ATP11A, Phospholipid-transporting ATPase in Canis lupus

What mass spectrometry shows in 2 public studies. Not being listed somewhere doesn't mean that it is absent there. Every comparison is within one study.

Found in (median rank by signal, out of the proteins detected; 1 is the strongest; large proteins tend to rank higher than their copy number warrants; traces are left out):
  endothelial colony-forming cells | rank 1800 of 7200 (1 study)

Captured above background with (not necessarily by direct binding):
  claudin 1 pull-down vs GFP alone, in anti-GFP pull-downs from MDCK-C7 cells expressing tagged human claudins or GFP: 3.2× (n=4)
  claudin 18.1 pull-down vs GFP alone, in anti-GFP pull-downs from MDCK-C7 cells expressing tagged human claudins or GFP: 3.1× (n=4)
  claudin 2 pull-down vs GFP alone, in anti-GFP pull-downs from MDCK-C7 cells expressing tagged human claudins or GFP: 2.3× (n=4)
  claudin 24 pull-down vs GFP alone, in anti-GFP pull-downs from MDCK-C7 cells expressing tagged human claudins or GFP: 2.2× (n=4)
  claudin 9 pull-down vs GFP alone, in anti-GFP pull-downs from MDCK-C7 cells expressing tagged human claudins or GFP: 2.4× (n=4)